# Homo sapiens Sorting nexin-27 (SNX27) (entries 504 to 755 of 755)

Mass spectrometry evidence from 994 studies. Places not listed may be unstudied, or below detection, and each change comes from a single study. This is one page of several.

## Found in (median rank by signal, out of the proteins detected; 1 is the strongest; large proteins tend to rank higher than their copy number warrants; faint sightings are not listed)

KG-1a cells [#2900 of 6000 (1 study)]
brain microvascular endothelial cells [#2700 of 5100 (4 studies, 2400 to 3100)]
CCRF-CEM cells [#2300 of 3600 (1 study)]
OCI-Ly1 cells [#3300 of 7900 (1 study)]
KARPAS-45 cells [#2200 of 3400 (1 study)]
brainstem organoids [#2100 of 3000 (1 study)]
VL-17A cells [#3000 of 6100 (1 study)]
K029A cells [#3100 of 6600 (1 study)]
hESC-derived organoids [#3200 of 7200 (1 study)]
SNU-C5 cells (Homo sapiens with Escherichia coli) [#3600 of 9100 (1 study)]
GP2d cells [#3000 of 6200 (1 study)]
adipose tissue mast cells [#2100 of 3000 (1 study)]
iPSC-derived cardioids [#2600 of 4600 (1 study)]
Merkel cell carcinoma xenograft tumor (Homo sapiens with Mus musculus) [#3900 of 11000 (1 study)]
interventricular septum [#2800 of 5400 (1 study)]
craniopharyngioma [#2300 of 3600 (1 study)]
naive pluripotent stem cells [#2500 of 4300 (1 study)]
SD-1 cells [#2900 of 5700 (1 study)]
endothelial colony forming cells [#3500 of 8300 (1 study)]
skin tumor [#3100 of 6500 (1 study)]
Capan-2 cells [#2700 of 4900 (1 study)]
myoblasts [#2200 of 3400 (1 study)]
BLM cells [#3400 of 7700 (1 study)]
Expi293F cells [#2300 of 3400 (1 study)]
C-28/I2 cells [#2400 of 3800 (1 study)]
K562 cells [#3100 of 6200 (19 studies, middle half 2500 to 3300)]
HPAF-II cells [#2700 of 4900 (1 study)]
honeycomb cyst airway [#2300 of 3500 (1 study)]
MelJuSo cells [#2800 of 5000 (2 studies, 2100 to 3400)]
P12-ICHIKAWA cells [#2300 of 3300 (1 study)]
SEM cells [#3500 of 8100 (1 study)]
AsPC-1 cells [#2900 of 5300 (2 studies, 2200 to 3500)]
SNU-C5 cells [#3500 of 8000 (1 study)]
heart left ventricle [#3200 of 6800 (2 studies, 3100 to 3300)]
HaCaT cells (Homo sapiens with Human alphaherpesvirus 1) [#3000 of 5800 (1 study)]
skin fibroblasts [#2600 of 4500 (6 studies, 1300 to 3500)]
MM.1S cells [#3100 of 6400 (6 studies, 2100 to 3700)]
iPSC-derived podocytes [#2300 of 3400 (1 study)]
brain organoids (Homo sapiens with Oropouche virus) [#2800 of 5200 (1 study)]
SeAx cells [#2300 of 3500 (1 study)]
RPMI-8226 cells [#3100 of 6200 (2 studies)]
CD4+ CAR-T cells [#2800 of 5100 (1 study)]
RCC4 cells [#3200 of 6300 (1 study)]
A375R cells [#3000 of 5600 (1 study)]
LM3 cells [#2900 of 5300 (1 study)]
skeletal muscle [#2600 of 4200 (3 studies, 1200 to 3100)]
liver sinusoidal endothelial cells [#3300 of 6800 (1 study)]
bronchial epithelial cells (Homo sapiens with Severe acute respiratory syndrome coronavirus 2) [#2900 of 5400 (1 study)]
hepatocytes [#2900 of 5200 (2 studies, 2600 to 3200)]
HepG2 cells [#3400 of 7200 (15 studies, middle half 3200 to 3700)]
AML blasts [#3000 of 5800 (2 studies, 1900 to 4200)]
PEER cells [#2300 of 3400 (1 study)]
Tig120 fibroblasts [#2400 of 3500 (1 study)]
SW620 cells [#3300 of 6800 (3 studies, 2800 to 3400)]
LNCaP AI cells [#3300 of 6700 (1 study)]
CD4+ T cells [#3600 of 7700 (2 studies, 3100 to 4100)]
colon cancer cells [#3200 of 6100 (1 study)]
HBEC3-KT cells [#2800 of 4600 (1 study)]
1BR3-hTERT cells [#3500 of 7400 (1 study)]
liver [#2900 of 4900 (14 studies, middle half 2300 to 3200)]
imBMEP-A cells [#2400 of 3500 (1 study)]
placenta barrier model [#3500 of 7000 (1 study)]
A1847 cells [#2700 of 4400 (1 study)]
pluripotent stem cells [#3100 of 5600 (1 study)]
LOUCY cells [#2500 of 3600 (1 study)]
prostate cancer organoids [#3500 of 7100 (1 study)]
pancreatic stellate cells [#2700 of 4200 (1 study)]
primary hepatocytes [#3100 of 5400 (2 studies, 2900 to 3300)]
myocardium [#3300 of 6000 (1 study)]
colorectal cancer organoids [#3400 of 6300 (2 studies, 3000 to 3800)]
nasal mucosa [#2700 of 4000 (1 study)]
143B cells [#2800 of 4500 (1 study)]
SK-BR-3 cells [#3200 of 5700 (2 studies, 2400 to 4000)]
NCI-H292 cells [#3300 of 6000 (1 study)]
fibroblasts (Homo sapiens with human cytomegalovirus) [#3500 of 6600 (1 study)]
granulosa cells [#3100 of 5200 (2 studies, 2900 to 3200)]
CHME3 cells [#2600 of 3800 (1 study)]
ERα-CALUX cells [#2900 of 4700 (1 study)]
HPAC cells [#3400 of 6100 (1 study)]
enteroids [#3400 of 6300 (1 study)]
acute myeloid leukemia cells [#2800 of 4300 (1 study)]
HCT-15 cells [#3300 of 5900 (2 studies, 2900 to 3700)]
MEG-01 cells [#3700 of 7300 (2 studies, 3600 to 3900)]
LS174T cells [#3400 of 6000 (1 study)]
Burkitt lymphoma tumor [#3000 of 4900 (1 study)]
AMO-1 cells [#3200 of 5300 (1 study)]
jejunal enteroids [#3700 of 6700 (1 study)]
sperm [#3200 of 5000 (3 studies, 2200 to 4600)]
keratinocytes [#2900 of 4200 (3 studies, 2500 to 2900)]
MOLT-4 cells [#3400 of 5600 (2 studies, 3000 to 3700)]
cholangiocytes [#3900 of 7500 (1 study)]
subcutaneous adipose tissue [#3100 of 4800 (2 studies, 2600 to 3600)]
jejunal mucosa [#3700 of 6400 (1 study)]
endothelial cells [#3000 of 4300 (1 study)]
LPS141 cells [#3700 of 6600 (1 study)]
Huh7 xenograft tumor (Homo sapiens with Mus musculus) [#3100 of 4400 (1 study)]
adrenal gland [#3900 of 6900 (2 studies, 2800 to 4900)]
valve interstitial cells [#4200 of 7600 (1 study)]
blastocyst [#3600 of 5800 (1 study)]
LM2 cells [#4100 of 7400 (1 study)]
tonsil [#3400 of 5000 (1 study)]
EBC-1 cells [#4100 of 7100 (1 study)]
aortic smooth muscle cells [#3600 of 5300 (1 study)]
KM12L4a cells [#3800 of 5600 (1 study)]
OE33 cells [#3700 of 5500 (1 study)]
jejunal enterocytes [#4000 of 6200 (1 study)]
low-grade serous ovarian carcinoma cell lines [#3700 of 5500 (1 study)]
astrocytes [#3800 of 5600 (1 study)]
OVCAR-8 cells [#4000 of 6000 (1 study)]
HMC3 cells [#4600 of 8100 (2 studies, 4200 to 5100)]
RC-K8 cells [#5400 of 7800 (1 study)]

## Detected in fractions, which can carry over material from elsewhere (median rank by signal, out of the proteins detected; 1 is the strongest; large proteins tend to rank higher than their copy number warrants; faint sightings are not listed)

angular gyrus, sarkosyl-insoluble fraction [#530 of 7500 (1 study)]
brain, sarkosyl-insoluble fraction [#330 of 2500 (1 study)]
frontal cortex, sarkosyl-insoluble fraction [#450 of 2100 (1 study)]
A549 cells, early endosomes (Homo sapiens with Influenza A virus) [#880 of 7400 (1 study)]
HEK293T cells, extracellular vesicles [#570 of 2500 (1 study)]
ARPE-19 cells, early endosomes [#580 of 2600 (1 study)]
IMR-90 cells, insoluble fraction [#1000 of 7300 (1 study)]
HEK293T cells, lysosomes [#620 of 2600 (1 study)]
NCI-H358 cells in decellularized lung scaffold, extracellular matrix extract (Homo sapiens with Rattus norvegicus) [#680 of 3000 (1 study)]
retina, lysis buffer extract [#870 of 4400 (1 study)]
angular gyrus, Sarkosyl-soluble fraction [#850 of 4000 (1 study)]
brain white matter, myelin [#930 of 4600 (1 study)]
fibroblasts, organelles [#1100 of 6700 (1 study)]
Kelly cells, plasma membrane [#830 of 3400 (1 study)]
fibroblasts, organelles (Homo sapiens with Murine respirovirus) [#1200 of 6700 (1 study)]
K562 cells, lysosomal insoluble fraction [#900 of 3600 (1 study)]
MCF7 cells, extracellular vesicles [#790 of 2600 (1 study)]
HCT116 cells, nucleus [#1100 of 4700 (1 study)]
hippocampus, lysis buffer extract [#1100 of 4300 (1 study)]
HEK293T cells, REEP5-positive ER membrane vesicles [#1100 of 3700 (1 study)]
HEK293T cells, microsomes [#1400 of 6400 (1 study)]
HEK293F cells, cytoplasm [#1400 of 5700 (1 study)]
SK-N-BE(2)-C cells, plasma membrane [#1300 of 4900 (1 study)]
HEK293 cells, mitochondria [#1600 of 7000 (2 studies, 1300 to 1900)]
NGP cells, plasma membrane [#1500 of 5500 (1 study)]
SH-SY5Y cells, plasma membrane [#1400 of 4600 (1 study)]
metastatic melanoma tissue, extracellular vesicles [#1600 of 6000 (1 study)]
spinal cord, synaptoneurosomes [#1600 of 5500 (1 study)]
LAPC-4 cells, extracellular vesicles [#1600 of 5600 (1 study)]
A549 cells, late endosomes (Homo sapiens with Influenza A virus) [#1900 of 7200 (1 study)]

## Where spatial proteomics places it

cytosol, including cytoskeleton [HCC827 cells, MCF7 cells, NCI-H322 cells]

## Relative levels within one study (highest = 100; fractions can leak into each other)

PL-21 cells 100, SKM-1 cells 75, SIG-M5 cells 65, THP-1 cells 59, down to SD-1 cells 24
A375 cells 100, G-361 cells 92, SH-4 cells 86, SK-MEL-3 cells 84, down to SK-MEL-1 cells 47
MCF7 cells 100, NCI-H1975 cells 99, SK-MEL-147 cells 84, NCI-H2030 cells 74, down to K562 cells 33
Panc 10.05 cells 100, SW1990 cells 52, PANC-1 cells 36, MIA PaCa-2 cells 36, down to HPAC cells 29
NCI-H1437 cells culture medium 100, NCI-H1975 cells culture medium 39, NCI-H23 cells culture medium 37
GIN8 cells membranes 100, astrocytes membranes 70, GIN31 cells membranes 65, GIN28 cells membranes 34
A2780 cells 100, IGROV1 cells 65, ES-2 cells 63, SK-OV-3 cells 61, down to KURAMOCHI cells 26
NOMO-1 cells 100, K562 cells 52, MOLM-16 cells 45
fractions of MDA-MB-231 cells: small extracellular vesicles 100, blebbisomes 46, motile vesicles 45, large extracellular vesicles 25

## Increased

human 22Rv1 prostate cancer cells vs human RWPE-1 benign prostate epithelial cells | 22Rv1 prostate cancer cells vs benign RWPE-1 cells, both in MEM | 5.3x (n=3)
surgically resected breast tissue from patients with triple-negative breast cancer | triple-negative breast tumor vs matched adjacent non-tumor tissue | 1.5x (n=9)
human Calu-3 cells | SARS-CoV-2 infection (24 h) vs mock | 1.4x (n=3)
engineered cardiac microtissues from human embryonic stem cell-derived cardiomyocytes and fibroblasts | hESC-macrophage engraftment vs no macrophages, day 3 | 1.9x (n=7)
10-week cortical organoids differentiated from human induced pluripotent stem cells vs human induced pluripotent stem cells (UCLiOO017-A-1 line) | cortical organoids (IDMA medium) vs undifferentiated iPSCs | 1.6x (n=3)
human neocortex-derived neuroepithelial stem cell cultures | 60 days of differentiation vs undifferentiated stem cells | 1.7x (n=3)
human neocortex-derived neuroepithelial stem cell cultures | 90 days of differentiation vs undifferentiated stem cells | 1.5x (n=3)
human neocortex-derived neuroepithelial stem cell cultures | 120 days of differentiation vs undifferentiated stem cells | 2.1x (n=2)
crude chromatin fraction of human HEK293 cells | heat shock vs control | 1.9x (n=3)
crude chromatin fraction of human HEK293 cells | heat shock followed by recovery vs control | 1.6x (n=3)
lysosomes purified from human HEK293T cells | LYSET knockout vs wild type | 2.9x (n=3)
human HL-60 acute myeloid leukemia cells | venetoclax-azacitidine resistant subline vs parental | 3.6x (n=4)
human HT-29 colorectal adenocarcinoma cells | 25 µM mitragynine (24 h) vs DMSO vehicle | 1.7x (n=5)
human HT-29 colorectal adenocarcinoma cells | 50 µM mitragynine (24 h) vs DMSO vehicle | 1.8x (n=5)
human imBMEP-A immortalized bone marrow erythroid progenitor cells | day 7 vs day 0 of differentiation | 2.7x (n=8)
human Ff-I01 iPSCs differentiated into hepatocyte-like cells in 2D culture | day 17 of differentiation vs day 0 iPSCs | 1.8x (n=2)
human Ff-I01 iPSCs differentiated into hepatocyte-like cells in 2D culture | day 21 of differentiation vs day 0 iPSCs | 1.5x (n=3)
human jejunal enteroids derived from adult stem cells | basal-out suspension culture vs Matrigel culture, both in differentiation medium for 6 days | 2x (n=4)
human K029A melanoma cells | chronic BRAF-inhibitor resistant vs parental, both DMSO-treated | 1.5x (n=3)
lysosomes isolated by Lyso-IP from human K562 CRISPRi cells (total lysosomal extract) | ATP6V1E1 knockdown vs non-targeting control | 1.5x (n=3)
liver tissue from patients with hepatocellular carcinoma | hepatocellular carcinoma tumor vs adjacent non-tumor tissue | 2.7x (n=124)
formalin-fixed paraffin-embedded liver tissue from patients with hepatocellular carcinoma | lymphocyte-rich hepatocellular carcinoma vs adjacent normal tissue | 1.8x (n=13)
RIPA-soluble protein fraction of human liver tissue | severe alcohol-related hepatitis vs healthy liver | 1.6x (n=11)
human PANC-1 pancreatic cancer cells | RMC-7977 (168 h) vs DMSO | 1.6x (n=3)
human PaTu-8902 pancreatic cancer cells | 500 nM brequinar (7 days) vs DMSO | 1.3x (n=3)
human PC3 prostate cancer cells vs human RWPE-1 benign prostate epithelial cells | PC3 prostate cancer cells vs benign RWPE-1 cells, both in MEM | 1.7x (n=3)
in vitro differentiated human SGBS adipocytes | 10 µM TCBPA vs DMSO (8 days) | 1.5x (n=4)
sonicate fluid from arthroplasty components removed at revision surgery from people | periprosthetic joint infection vs non-infectious arthroplasty failure | 3.8x (n=24)
3D aggregates of human embryonic stem cell-derived cardiomyocytes (H9 line), 60 days old | sham-irradiated cultures at 7 days vs 1 day | 2.1x (n=5)
human U-2 OS osteosarcoma cells | IFN-γ (24 h) vs untreated control at 24 h | quantified only in IFN-γ 24 h (n=3)

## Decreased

primary B cells isolated from human peripheral blood and cultured | EBV infection (2 days) vs uninfected | 1.4x (n=3)
primary B cells isolated from human peripheral blood and cultured | EBV infection (4 days) vs uninfected | 1.3x (n=3)
primary B cells isolated from human peripheral blood and cultured | EBV infection (7 days) vs uninfected | 1.4x (n=3)
primary B cells isolated from human peripheral blood and cultured | EBV infection (14 days) vs uninfected | 1.6x (n=3)
primary B cells isolated from human peripheral blood and cultured | EBV infection (28 days) vs uninfected | 1.5x (n=3)
human bone marrow-derived mesenchymal stromal cells expanded in culture | adipogenic differentiation (14 days) vs undifferentiated | 2x (n=5)
human C3A hepatocellular carcinoma cells | 3D culture vs 2D culture | 1.7x (n=3)
esophageal biopsies from humans | Barrett's esophagus vs normal esophagus | 3x (n=5)
extracellular vesicles from human HEK-293T cells | TSPAN2 overexpression vs CD63 overexpression | 2.3x (n=3)
hepatic progenitor cells (day 9 of differentiation) derived from human embryonic stem cells | HNF4A DNA-binding domain deletion vs wild type, at day 9 | 1.5x (n=4)
H9 human embryonic stem cells differentiating into induced neurons by NGN2 induction | day 2 vs day 0 of neuronal differentiation | 1.4x (n=2)
H9 human embryonic stem cells differentiating into induced neurons by NGN2 induction | day 4 vs day 0 of neuronal differentiation | 1.4x (n=2)
H9 human embryonic stem cells differentiating into induced neurons by NGN2 induction | day 6 vs day 0 of neuronal differentiation | 1.4x (n=2)
H9 human embryonic stem cells differentiating into induced neurons by NGN2 induction | day 12 vs day 0 of neuronal differentiation | 1.3x (n=2)
human iPSC-derived NGN2-induced glial-free excitatory neurons (igNeurons) differentiated from iPSCs | 9 days of differentiation vs undifferentiated iPSCs | 2x (n=3)
human iPSC-derived cells carrying doxycycline-inducible NGN2, cultured feeder-free | day 7 of neuronal induction vs undifferentiated iPSCs | 1.8x (n=3)
human KOLF2.1J iPSCs differentiated into neurons in culture | day 3 of neuronal differentiation vs undifferentiated iPSCs | 1.7x (n=5)
human KOLF2.1J iPSCs differentiated into neurons in culture | day 7 of neuronal differentiation vs undifferentiated iPSCs | 2.4x (n=5)
human KOLF2.1J iPSCs differentiated into neurons in culture | day 10 of neuronal differentiation vs undifferentiated iPSCs | 1.8x (n=5)
human KOLF2.1J iPSCs differentiated into neurons in culture | day 14 of neuronal differentiation vs undifferentiated iPSCs | 1.8x (n=5)
human NGN3-inducible iPSC-derived neurons (NGN3m line) differentiated in culture | day 3 vs day 0 of doxycycline-induced NGN3 differentiation | 1.9x (n=3)
human NGN3-inducible iPSC-derived neurons (NGN3m line) differentiated in culture | day 5 vs day 0 of doxycycline-induced NGN3 differentiation | 2x (n=3)
human iPSC-derived (KOLF2.1J) neurons differentiated for 21 days | HSV-1 (MOI 0.1, 5 days) vs mock infection | 1.8x (n=3)
human Ff-I01 iPSCs differentiated into hepatocyte-like cells in 2D culture | day 7 of differentiation vs day 0 iPSCs | 1.8x (n=3)
human Ff-I01 iPSCs differentiated into hepatocyte-like cells in 2D culture | day 9 of differentiation vs day 0 iPSCs | 1.5x (n=3)
kidney organoids differentiated from human induced pluripotent stem cells | day 34 vs day 22 of differentiation | 2x (n=3)
monocyte-derived myeloid cells from healthy human blood donors vs monocytes from healthy human blood donors | M2 macrophages vs monocytes | 1.7x (n=3)
mitochondria isolated from human MCF-7 cells | ruxolitinib vs untreated, both in hypoxia (1% O2) | 1.8x
human MCF7 breast cancer cells | STARD7 shRNA knockdown vs control shRNA | 1.7x (n=3)
Mel-167 circulating melanoma tumor cell line with doxycycline-inducible CTTN shRNA | doxycycline-induced CTTN knockdown vs uninduced | 2.2x (n=3)
extracellular vesicles secreted by human MOLM-14 acute myeloid leukemia cells | 100 nM crenolanib vs DMSO control | 1.5x (n=3)
extracellular vesicles secreted by human MOLM-14 acute myeloid leukemia cells | 10 nM crenolanib plus 50 nM HPI-1 vs DMSO control | 1.4x (n=3)
human RPE1 cells arrested in G1 with palbociclib | enlarged cells vs contact-inhibited cells, both in palbociclib for 6 days | 1.4x (n=3)
human SH-SY5Y neuroblastoma cells | retinoic acid then retinoic acid plus TPA in 10% FBS for 6 days vs undifferentiated | 1.7x (n=3)
sputum of people with cystic fibrosis | ELX/TEZ/IVA treatment vs baseline before treatment | 1.7x (n=23)
human naive pluripotent stem cells differentiated in 2D culture toward trophectoderm | 2% DMSO vs N2B27 medium without DMSO | 1.6x

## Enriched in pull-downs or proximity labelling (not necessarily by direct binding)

anti-FLAG pull-downs from human 293GP cells | FLAG-RSK3 pull-down vs empty FLAG vector pull-down | quantified only in FLAG-RSK3 (n=3)
glutathione-Sepharose pull-downs from human 293T cell lysate | GST-Spike tail (1237-1273) pull-down vs GST alone | 43x (n=3)
anti-HA pull-downs from human A549 cells expressing HA-tagged viral proteins | HA-SARS-CoV-2 ORF3 pull-down vs control pull-down | 4.3x (n=4)
His-PARP10 pull-downs from human HCT116 cell lysate | PARP10 pull-down vs control pull-down | quantified only in PARP10 (n=4)
streptavidin pull-downs of APEX2-biotinylated proteins from human HEK293 Flp-In cells | DOR-APEX2 pull-down vs cytoplasmic GFP-APEX2 pull-down, both with non-targeting siRNA | 3.8x (n=3)
streptavidin pull-downs of APEX2-biotinylated proteins from human HEK293T cells | endosome APEX2 (2xFYVE) vs cytosolic APEX2 (NES) | 2.9x (n=3)
streptavidin pull-downs from ATP-depleted lysates of human Jurkat T cells | OTULIN activity-based probe pull-down vs no-probe control | quantified only in OTULIN probe (n=4)
streptavidin pull-downs with biotinylated monobodies from human K562 cell lysate | AS25 monobody pull-down vs HA4 Y87A control monobody pull-down | 3.4x (n=3)
streptavidin pull-downs from patient-derived glioblastoma culture U3047MG | endocytosed biotinylated capture vs control capture, hypoxia | 5.3x (n=3)

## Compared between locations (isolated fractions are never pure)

Homo sapiens A549 cells | late vs early endosomes, infected without amphotericin B | 2.6x lower (n=3)
Homo sapiens | primary adipocytes vs stromal vascular fraction | 1.8x lower (n=7)
extracellular vesicles isolated by density gradient from postmortem brain tissue of individuals with Alzheimer's disease | density fraction 4 (endo-lysosomal-enriched EVs) vs fraction 1 (plasma membrane-enriched EVs) | 2.9x higher (n=8)
Homo sapiens CD4+ T cells | nucleus vs cytosol, resting cells | 3.3x lower (n=3)
Homo sapiens CD4+ T cells | membrane/organelle fraction vs cytosol, resting cells | 2.5x lower (n=3)
cortical brain tissue of healthy adult humans | isolated cerebral vessels vs bulk cortical tissue | 2.5x lower (n=4)
Homo sapiens | hiPS cells vs HEK293 cells, both carrying inducible KRAB-dCas9 | 1.8x lower (n=3)
Homo sapiens | KURAMOCHI vs OVSAHO cells | 1.6x lower (n=6)
Homo sapiens | KURAMOCHI vs NIHOVCAR3 cells | 1.6x lower (n=6)
Homo sapiens | KURAMOCHI vs CAOV3 cells | 1.7x lower (n=6)
extracellular vesicles from human MDA-MB-231 breast cancer cells | MoVes vs small EVs | 2.2x lower (n=3)
Homo sapiens | monocytes vs CD8+ T cells | 6.1x higher (n=4)
Homo sapiens | islets vs exocrine tissue, non-pregnant | 1.7x higher (n=6)
Homo sapiens | whole adipose tissue vs stromal vascular fraction | 1.8x lower (n=7)

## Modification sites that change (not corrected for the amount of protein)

S226 phosphorylation (Q96L92): human BL-2 Burkitt lymphoma cells | 30 min anti-IgM stimulation vs unstimulated, both with DMSO solvent | 1.6x higher (n=2)
S51 phosphorylation (Q96L92): human HCT116 cells | Salmonella infection (2 h) vs uninfected | 2x higher (n=3)
S51 phosphorylation (Q96L92): human HEK293 cells | 14H SGK inhibitor vs DMSO, both with IGF1 | 1.6x higher (n=3)
S51 phosphorylation (Q96L92): human Jurkat T cells | activation for 6 h vs unstimulated | 1.6x higher (n=3)
S51 phosphorylation (Q96L92): human MIA PaCa-2 pancreatic cancer cells | MRTX1257 (24 h) vs DMSO | 1.5x higher (n=4)
S51 phosphorylation (Q96L92): human OVCAR5 ovarian cancer cells | cisplatin for 24 h vs untreated, V5 control cells | 1.7x lower (n=4)
S51 phosphorylation (Q96L92): human RPE-1 retinal pigment epithelial cells | DYRK1A(WT)-SFB overexpression vs parental | 2.4x higher (n=4)
S51 phosphorylation (Q96L92): human RPE-1 retinal pigment epithelial cells | kinase-dead DYRK1A(K188R)-SFB vs wild-type DYRK1A-SFB overexpression | 2x lower (n=4)
S62 phosphorylation (Q96L92): human retinal pigment epithelial cells | USP7 inhibitor (2 h) vs untreated | 1.4x lower (n=3)
S62 phosphorylation (Q96L92): human retinal pigment epithelial cells | USP7 inhibitor (4 h) vs untreated | 1.6x lower (n=2)
S62 phosphorylation (Q96L92): human retinal pigment epithelial cells | okadaic acid vs untreated | 1.6x higher (n=3)
Y75 phosphorylation (Q96L92): human SU-DHL-4 cells | additional 10% serum (10 min) vs untreated | 7.5x lower (n=4)